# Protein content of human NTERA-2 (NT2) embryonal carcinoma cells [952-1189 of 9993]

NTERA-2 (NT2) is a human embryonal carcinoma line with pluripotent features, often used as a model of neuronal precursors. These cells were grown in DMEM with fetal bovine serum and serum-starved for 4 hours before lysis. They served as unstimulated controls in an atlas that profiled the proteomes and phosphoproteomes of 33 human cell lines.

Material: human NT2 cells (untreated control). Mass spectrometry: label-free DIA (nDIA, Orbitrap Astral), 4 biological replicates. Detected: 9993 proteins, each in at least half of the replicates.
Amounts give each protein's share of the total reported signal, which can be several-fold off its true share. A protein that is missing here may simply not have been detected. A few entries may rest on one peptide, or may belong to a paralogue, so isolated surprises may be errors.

| rank | gene name | name | amount (%) |
| --- | --- | --- | --- |
| 952 | RAB2A | Ras-related protein Rab-2A | 0.018 |
| 953 | MOB1B | MOB kinase activator 1B | 0.017 |
| 954 | AIMP1 | Aminoacyl tRNA synthase complex-interacting multifunctional protein 1 | 0.017 |
| 955 | IDE | Insulin-degrading enzyme | 0.017 |
| 956 | PPIH | Peptidyl-prolyl cis-trans isomerase H | 0.017 |
| 957 | SARS1 | Serine--tRNA ligase, cytoplasmic | 0.017 |
| 958 | PRKAR1A | cAMP-dependent protein kinase type I-alpha regulatory subunit | 0.017 |
| 959 | PSMD8 | 26S proteasome non-ATPase regulatory subunit 8 | 0.017 |
| 960 | RAB1A | Ras-related protein Rab-1A | 0.017 |
| 961 | ARPC3 | Actin-related protein 2/3 complex subunit 3 | 0.017 |
| 962 | UQCRC1 | Cytochrome b-c1 complex subunit 1, mitochondrial | 0.017 |
| 963 | DLD | Dihydrolipoyl dehydrogenase, mitochondrial | 0.017 |
| 964 | ATP5ME | ATP synthase F(0) complex subunit e, mitochondrial | 0.017 |
| 965 | PPT1 | Palmitoyl-protein thioesterase 1 | 0.017 |
| 966 | N4BP1 | NEDD4-binding protein 1 | 0.017 |
| 967 | SGTA | Small glutamine-rich tetratricopeptide repeat-containing protein alpha | 0.017 |
| 968 | EIF4G2 | Eukaryotic translation initiation factor 4 gamma 2 | 0.017 |
| 969 | RBM39 | RNA-binding protein 39 | 0.017 |
| 970 | SLC35E3 | Solute carrier family 35 member E3 | 0.017 |
| 971 | GRHPR | Glyoxylate reductase/hydroxypyruvate reductase | 0.017 |
| 972 | LONP1 | Lon protease homolog, mitochondrial | 0.017 |
| 973 | DDX42 | ATP-dependent RNA helicase DDX42 | 0.017 |
| 974 | F11R | Junctional adhesion molecule A | 0.017 |
| 975 | QDPR | Dihydropteridine reductase | 0.017 |
| 976 | TMEM109 | Voltage-gated monoatomic cation channel TMEM109 | 0.017 |
| 977 | PSMB4 | Proteasome subunit beta type-4 | 0.017 |
| 978 | SNW1 | SNW domain-containing protein 1 | 0.017 |
| 979 | DDX27 | Probable ATP-dependent RNA helicase DDX27 | 0.017 |
| 980 | NCBP1 | Nuclear cap-binding protein subunit 1 | 0.017 |
| 981 | VPS35 | Vacuolar protein sorting-associated protein 35 | 0.017 |
| 982 | DNAJB1 | DnaJ homolog subfamily B member 1 | 0.017 |
| 983 | DYNLL1 | Dynein light chain 1, cytoplasmic | 0.017 |
| 984 | DIABLO | Diablo IAP-binding mitochondrial protein | 0.017 |
| 985 | LSM5 | U6 snRNA-associated Sm-like protein LSm5 | 0.017 |
| 986 | EBNA1BP2 | Probable rRNA-processing protein EBP2 | 0.017 |
| 987 | TOMM40 | Mitochondrial import receptor subunit TOM40 homolog | 0.017 |
| 988 | CTPS2 | CTP synthase 2 | 0.017 |
| 989 | SEC61B | Protein transport protein Sec61 subunit beta | 0.017 |
| 990 | SBDS | Ribosome maturation protein SBDS | 0.017 |
| 991 | ATXN10 | Ataxin-10 | 0.017 |
| 992 | PFDN1 | Prefoldin subunit 1 | 0.017 |
| 993 | SLC4A7 | Sodium bicarbonate cotransporter 3 | 0.017 |
| 994 | GNAI2 | Guanine nucleotide-binding protein G(i) subunit alpha-2 | 0.017 |
| 995 | AIFM1 | Apoptosis-inducing factor 1, mitochondrial | 0.017 |
| 996 | UQCRFS1P1 | Putative cytochrome b-c1 complex subunit Rieske-like protein 1 | 0.017 |
| 997 | XPO5 | Exportin-5 | 0.017 |
| 998 | SALL4 | Sal-like protein 4 | 0.017 |
| 999 | ACSL3 | Fatty acid CoA ligase Acsl3 | 0.017 |
| 1000 | DDX46 | Probable ATP-dependent RNA helicase DDX46 | 0.017 |
| 1001 | PAFAH1B1 | Platelet-activating factor acetylhydrolase IB subunit beta | 0.017 |
| 1002 | ACTL6B | Actin-like protein 6B | 0.016 |
| 1003 | RBM4B | RNA-binding protein 4B | 0.016 |
| 1004 | DNAJC9 | DnaJ homolog subfamily C member 9 | 0.016 |
| 1005 | ACOT7 | Cytosolic acyl coenzyme A thioester hydrolase | 0.016 |
| 1006 | FKBP3 | Peptidyl-prolyl cis-trans isomerase FKBP3 | 0.016 |
| 1007 | PEA15 | Astrocytic phosphoprotein PEA-15 | 0.016 |
| 1008 | HMGCS1 | Hydroxymethylglutaryl-CoA synthase, cytoplasmic | 0.016 |
| 1009 | SF1 | Splicing factor 1 | 0.016 |
| 1010 | SRP72 | Signal recognition particle subunit SRP72 | 0.016 |
| 1011 | ATP6V1G2 | V-type proton ATPase subunit G 2 | 0.016 |
| 1012 | HEATR1 | HEAT repeat-containing protein 1 | 0.016 |
| 1013 | UQCC2 | Ubiquinol-cytochrome c reductase complex assembly factor 2 | 0.016 |
| 1014 | ACIN1 | Apoptotic chromatin condensation inducer in the nucleus | 0.016 |
| 1015 | PDLIM1 | PDZ and LIM domain protein 1 | 0.016 |
| 1016 | CDV3 | Protein CDV3 homolog | 0.016 |
| 1017 | IFITM3 | Interferon-induced transmembrane protein 3 | 0.016 |
| 1018 | SMU1 | WD40 repeat-containing protein SMU1 | 0.016 |
| 1019 | NMT1 | Glycylpeptide N-tetradecanoyltransferase 1 | 0.016 |
| 1020 | ALDH1B1 | Aldehyde dehydrogenase X, mitochondrial | 0.016 |
| 1021 | ME2 | NAD-dependent malic enzyme, mitochondrial | 0.016 |
| 1022 | STK24 | Serine/threonine-protein kinase 24 | 0.016 |
| 1023 | DNM2 | Dynamin-2 | 0.016 |
| 1024 | ARL3 | ADP-ribosylation factor-like protein 3 | 0.016 |
| 1025 | RECQL | ATP-dependent DNA helicase Q1 | 0.016 |
| 1026 | SURF4 | Surfeit locus protein 4 | 0.016 |
| 1027 | DLST | Dihydrolipoyllysine-residue succinyltransferase component of 2-oxoglutarate dehydrogenase complex, mitochondrial | 0.016 |
| 1028 | CD151 | CD151 antigen | 0.016 |
| 1029 | NSFL1C | NSFL1 cofactor p47 | 0.016 |
| 1030 | RRM2 | Ribonucleoside-diphosphate reductase subunit M2 | 0.016 |
| 1031 | APEH | Acylamino-acid-releasing enzyme | 0.016 |
| 1032 | MTHFD2 | Bifunctional methylenetetrahydrofolate dehydrogenase/cyclohydrolase, mitochondrial | 0.016 |
| 1033 | GCN1 | Stalled ribosome sensor GCN1 | 0.016 |
| 1034 | VAPA | Vesicle-associated membrane protein-associated protein A | 0.016 |
| 1035 | AK3 | GTP:AMP phosphotransferase AK3, mitochondrial | 0.016 |
| 1036 | LUC7L3 | Luc7-like protein 3 | 0.016 |
| 1037 | TPD52 | Tumor protein D52 | 0.016 |
| 1038 | AP2B1 | AP-2 complex subunit beta | 0.016 |
| 1039 | PRPF6 | Pre-mRNA-processing factor 6 | 0.016 |
| 1040 | FAM3C | Protein FAM3C | 0.016 |
| 1041 | VPS26A | Vacuolar protein sorting-associated protein 26A | 0.016 |
| 1042 | EPHX1 | Epoxide hydrolase 1 | 0.016 |
| 1043 | SEPHS1 | Selenide, water dikinase 1 | 0.016 |
| 1044 | ATP5F1D | ATP synthase F(1) complex subunit delta, mitochondrial | 0.016 |
| 1045 | GLS | Glutaminase kidney isoform, mitochondrial | 0.016 |
| 1046 | SEC31A | Protein transport protein Sec31A | 0.016 |
| 1047 | NIP7 | 60S ribosome subunit biogenesis protein NIP7 homolog | 0.016 |
| 1048 | PGRMC2 | Membrane-associated progesterone receptor component 2 | 0.016 |
| 1049 | TNPO1 | Transportin-1 | 0.015 |
| 1050 | ELOB | Elongin-B | 0.015 |
| 1051 | DDX23 | Probable ATP-dependent RNA helicase DDX23 | 0.015 |
| 1052 | CRYZ | Quinone oxidoreductase | 0.015 |
| 1053 | COX6C | Cytochrome c oxidase subunit 6C | 0.015 |
| 1054 | NR2F2 | COUP transcription factor 2 | 0.015 |
| 1055 | CAPNS1 | Calpain small subunit 1 | 0.015 |
| 1056 | XRN2 | 5'-3' exoribonuclease 2 | 0.015 |
| 1057 | SCRN1 | Secernin-1 | 0.015 |
| 1058 | NPM3 | Nucleoplasmin-3 | 0.015 |
| 1059 | ICAM3 | Intercellular adhesion molecule 3 | 0.015 |
| 1060 | MBOAT7 | Membrane-bound acylglycerophosphatidylinositol O-acyltransferase MBOAT7 | 0.015 |
| 1061 | DTYMK | Thymidylate kinase | 0.015 |
| 1062 | EEF1A2 | Elongation factor 1-alpha 2 | 0.015 |
| 1063 | NES | Nestin | 0.015 |
| 1064 | STAU1 | Double-stranded RNA-binding protein Staufen homolog 1 | 0.015 |
| 1065 | CTNND1 | Catenin delta-1 | 0.015 |
| 1066 | SFXN1 | Sideroflexin-1 | 0.015 |
| 1067 | CARS1 | Cysteine--tRNA ligase, cytoplasmic | 0.015 |
| 1068 | CLINT1 | Clathrin interactor 1 | 0.015 |
| 1069 | CKAP5 | Cytoskeleton-associated protein 5 | 0.015 |
| 1070 | ARHGAP1 | Rho GTPase-activating protein 1 | 0.015 |
| 1071 | CBS | Cystathionine beta-synthase | 0.015 |
| 1072 | CLDN4 | Claudin-4 | 0.015 |
| 1073 | SRP54 | Signal recognition particle subunit SRP54 | 0.015 |
| 1074 | ZC3H11A | Zinc finger CCCH domain-containing protein 11A | 0.015 |
| 1075 | GNAI3 | Guanine nucleotide-binding protein G(i) subunit alpha-3 | 0.015 |
| 1076 | SMARCA5 | SWI/SNF-related matrix-associated actin-dependent regulator of chromatin subfamily A member 5 | 0.015 |
| 1077 | RBM25 | RNA-binding protein 25 | 0.015 |
| 1078 | CYFIP2 | Cytoplasmic FMR1-interacting protein 2 | 0.015 |
| 1079 | SMC2 | Structural maintenance of chromosomes protein 2 | 0.015 |
| 1080 | MRPS23 | Small ribosomal subunit protein mS23 | 0.015 |
| 1081 | SART3 | Spliceosome associated factor 3, U4/U6 recycling protein | 0.015 |
| 1082 | PGLS | 6-phosphogluconolactonase | 0.015 |
| 1083 | ELOC | Elongin-C | 0.015 |
| 1084 | RNPS1 | RNA-binding protein with serine-rich domain 1 | 0.015 |
| 1085 | SRRT | Serrate RNA effector molecule homolog | 0.015 |
| 1086 | DKC1 | H/ACA ribonucleoprotein complex subunit DKC1 | 0.015 |
| 1087 | TMEM43 | Transmembrane protein 43 | 0.015 |
| 1088 | C12orf57 | Protein C10 | 0.015 |
| 1089 | GTPBP4 | GTP-binding protein 4 | 0.015 |
| 1090 | CZIB | CXXC motif containing zinc binding protein | 0.015 |
| 1091 | YARS2 | Tyrosine--tRNA ligase, mitochondrial | 0.015 |
| 1092 | CUTA | Protein CutA | 0.015 |
| 1093 | RCN1 | Reticulocalbin-1 | 0.015 |
| 1094 | RAB14 | Ras-related protein Rab-14 | 0.015 |
| 1095 | NUMA1 | Nuclear mitotic apparatus protein 1 | 0.015 |
| 1096 | RPA3 | Replication protein A 14 kDa subunit | 0.015 |
| 1097 | NDUFS8 | NADH dehydrogenase [ubiquinone] iron-sulfur protein 8, mitochondrial | 0.015 |
| 1098 | MYCBP | c-Myc-binding protein | 0.015 |
| 1099 | SLC25A24 | Mitochondrial adenyl nucleotide antiporter SLC25A24 | 0.015 |
| 1100 | PYGB | Glycogen phosphorylase, brain form | 0.015 |
| 1101 | CUL4A | Cullin-4A | 0.015 |
| 1102 | NDUFB3 | NADH dehydrogenase [ubiquinone] 1 beta subcomplex subunit 3 | 0.015 |
| 1103 | DIS3 | Exosome complex exonuclease RRP44 | 0.015 |
| 1104 | RRS1 | Ribosome biogenesis regulatory protein homolog | 0.015 |
| 1105 | CBX5 | Chromobox protein homolog 5 | 0.015 |
| 1106 | CHCHD3 | MICOS complex subunit MIC19 | 0.015 |
| 1107 | COPG2 | Coatomer subunit gamma-2 | 0.015 |
| 1108 | DDX19A | ATP-dependent RNA helicase DDX19A | 0.015 |
| 1109 | TUBA1C | Tubulin alpha-1C chain | 0.015 |
| 1110 | UBQLN2 | Ubiquilin-2 | 0.015 |
| 1111 | H1-0 | Histone H1.0 | 0.015 |
| 1112 | PGAM5 | Serine/threonine-protein phosphatase PGAM5, mitochondrial | 0.015 |
| 1113 | ACADM | Medium-chain specific acyl-CoA dehydrogenase, mitochondrial | 0.014 |
| 1114 | SYNGR2 | Synaptogyrin-2 | 0.014 |
| 1115 | PPP2CA | Serine/threonine-protein phosphatase 2A catalytic subunit alpha isoform | 0.014 |
| 1116 | AP2M1 | AP-2 complex subunit mu | 0.014 |
| 1117 | AK2 | Adenylate kinase 2, mitochondrial | 0.014 |
| 1118 | PYCR1 | Pyrroline-5-carboxylate reductase 1, mitochondrial | 0.014 |
| 1119 | ERP44 | Endoplasmic reticulum resident protein 44 | 0.014 |
| 1120 | UPF1 | Regulator of nonsense transcripts 1 | 0.014 |
| 1121 | SMC4 | Structural maintenance of chromosomes protein 4 | 0.014 |
| 1122 | USP39 | Ubiquitin carboxyl-terminal hydrolase 39 | 0.014 |
| 1123 | VSNL1 | Visinin-like protein 1 | 0.014 |
| 1124 | CRKL | Crk-like protein | 0.014 |
| 1125 | COPG1 | Coatomer subunit gamma-1 | 0.014 |
| 1126 | UROD | Uroporphyrinogen decarboxylase | 0.014 |
| 1127 | ATXN2L | Ataxin-2-like protein | 0.014 |
| 1128 | UQCRQ | Cytochrome b-c1 complex subunit 8 | 0.014 |
| 1129 | TOMM22 | Mitochondrial import receptor subunit TOM22 homolog | 0.014 |
| 1130 | SNRNP40 | U5 small nuclear ribonucleoprotein 40 kDa protein | 0.014 |
| 1131 | PFKM | ATP-dependent 6-phosphofructokinase, muscle type | 0.014 |
| 1132 | SKP1 | S-phase kinase-associated protein 1 | 0.014 |
| 1133 | HDAC2 | Histone deacetylase 2 | 0.014 |
| 1134 | DNAJA2 | DnaJ homolog subfamily A member 2 | 0.014 |
| 1135 | HDLBP | Vigilin | 0.014 |
| 1136 | H3-7 | Histone H3-7 | 0.014 |
| 1137 | CHORDC1 | Cysteine and histidine-rich domain-containing protein 1 | 0.014 |
| 1138 | ERO1A | ERO1-like protein alpha | 0.014 |
| 1139 | CMAS | N-acylneuraminate cytidylyltransferase | 0.014 |
| 1140 | COLGALT1 | Procollagen galactosyltransferase 1 | 0.014 |
| 1141 | ATP6V1A | V-type proton ATPase catalytic subunit A | 0.014 |
| 1142 | UBL5 | Ubiquitin-like protein 5 | 0.014 |
| 1143 | EIF2S2 | Eukaryotic translation initiation factor 2 subunit 2 | 0.014 |
| 1144 | BRIX1 | Ribosome biogenesis protein BRX1 homolog | 0.014 |
| 1145 | DPM1 | Dolichol-phosphate mannosyltransferase subunit 1 | 0.014 |
| 1146 | ADISSP | Adipose-secreted signaling protein | 0.014 |
| 1147 | HNRNPUL1 | Heterogeneous nuclear ribonucleoprotein U-like protein 1 | 0.014 |
| 1148 | NDUFA4 | Cytochrome c oxidase subunit NDUFA4 | 0.014 |
| 1149 | TXLNA | Alpha-taxilin | 0.014 |
| 1150 | EMG1 | Ribosomal RNA small subunit methyltransferase NEP1 | 0.014 |
| 1151 | DNMT1 | DNA (cytosine-5)-methyltransferase 1 | 0.014 |
| 1152 | ERG28 | Ergosterol biosynthetic protein 28 homolog | 0.014 |
| 1153 | PSME1 | Proteasome activator complex subunit 1 | 0.014 |
| 1154 | RBM3 | RNA-binding protein 3 | 0.014 |
| 1155 | TPP2 | Tripeptidyl-peptidase 2 | 0.014 |
| 1156 | RAB18 | Ras-related protein Rab-18 | 0.014 |
| 1157 | HCFC1 | Host cell factor 1 | 0.014 |
| 1158 | ALDH7A1 | Alpha-aminoadipic semialdehyde dehydrogenase | 0.014 |
| 1159 | TTLL12 | Tubulin--tyrosine ligase-like protein 12 | 0.014 |
| 1160 | ARPC5L | Actin-related protein 2/3 complex subunit 5-like protein | 0.014 |
| 1161 | KIF2A | Kinesin-like protein KIF2A | 0.014 |
| 1162 | SRP9 | Signal recognition particle 9 kDa protein | 0.014 |
| 1163 | BAG6 | Large proline-rich protein BAG6 | 0.014 |
| 1164 | MTAP | S-methyl-5'-thioadenosine phosphorylase | 0.014 |
| 1165 | PES1 | Pescadillo homolog | 0.014 |
| 1166 | MACROH2A2 | Core histone macro-H2A.2 | 0.014 |
| 1167 | NDUFB10 | NADH dehydrogenase [ubiquinone] 1 beta subcomplex subunit 10 | 0.014 |
| 1168 | RO60 | RNA-binding protein RO60 | 0.014 |
| 1169 | AAAS | Aladin | 0.014 |
| 1170 | ALDH3B1 | Aldehyde dehydrogenase family 3 member B1 | 0.014 |
| 1171 | MGST3 | Glutathione S-transferase 3, mitochondrial | 0.014 |
| 1172 | RAB10 | Ras-related protein Rab-10 | 0.014 |
| 1173 | GFM1 | Elongation factor G, mitochondrial | 0.014 |
| 1174 | VPS4B | Vacuolar protein sorting-associated protein 4B | 0.014 |
| 1175 | VAPB | Vesicle-associated membrane protein-associated protein B/C | 0.014 |
| 1176 | PPME1 | Protein phosphatase methylesterase 1 | 0.014 |
| 1177 | TIMM50 | Mitochondrial import inner membrane translocase subunit TIM50 | 0.014 |
| 1178 | RFC5 | Replication factor C subunit 5 | 0.014 |
| 1179 | AP3B1 | AP-3 complex subunit beta-1 | 0.014 |
| 1180 | TXNRD1 | Thioredoxin reductase 1, cytoplasmic | 0.014 |
| 1181 | TNKS1BP1 | 182 kDa tankyrase-1-binding protein | 0.013 |
| 1182 | NUP50 | Nuclear pore complex protein Nup50 | 0.013 |
| 1183 | MTHFD1L | Monofunctional C1-tetrahydrofolate synthase, mitochondrial | 0.013 |
| 1184 | ARF5 | ADP-ribosylation factor 5 | 0.013 |
| 1185 | ENSA | Alpha-endosulfine | 0.013 |
| 1186 | AP1B1 | AP-1 complex subunit beta-1 | 0.013 |
| 1187 | NOC2L | Nucleolar complex protein 2 homolog | 0.013 |
| 1188 | MYDGF | Myeloid-derived growth factor | 0.013 |
| 1189 | TMX2 | Thioredoxin-related transmembrane protein 2 | 0.013 |